Os06g0498400 – Os06g0498400 protein in Oryza sativa

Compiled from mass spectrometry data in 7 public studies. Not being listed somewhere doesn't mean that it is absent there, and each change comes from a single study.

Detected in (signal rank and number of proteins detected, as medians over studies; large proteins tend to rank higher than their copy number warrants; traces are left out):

• shoot | #970 of 4300 (1 study)
• seedling | #1100 of 4200 (1 study)
• shoot (Oryza sativa with Rhizoctonia solani) | #1100 of 4300 (1 study)
• leaf | #2000 of 7500 (5 studies, 270 to 6500)
• seed | #2300 of 6000 (1 study)